**Arabidopsis thaliana ZEU1 (Thymidylate kinase)**

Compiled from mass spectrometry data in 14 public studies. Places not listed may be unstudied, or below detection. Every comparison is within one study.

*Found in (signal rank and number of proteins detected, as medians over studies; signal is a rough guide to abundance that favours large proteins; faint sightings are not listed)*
- seedling; rank 2700 of 6000 (6 studies, 2200 to 4400)
- seed; rank 3100 of 7800 (1 study)
- cell suspension culture; rank 3000 of 4800 (1 study)
- whole plant; rank 4400 of 7700 (2 studies, 2900 to 5900)
- shoot; rank 4100 of 6100 (2 studies, 4000 to 4100)

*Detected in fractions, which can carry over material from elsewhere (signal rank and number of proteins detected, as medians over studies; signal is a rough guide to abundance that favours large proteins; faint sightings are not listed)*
- cell suspension culture, soluble fraction; rank 1500 of 6000 (1 study)
- seed, polysomes; rank 1500 of 6400 (1 study)
- seed, monosomes; rank 1700 of 5900 (1 study)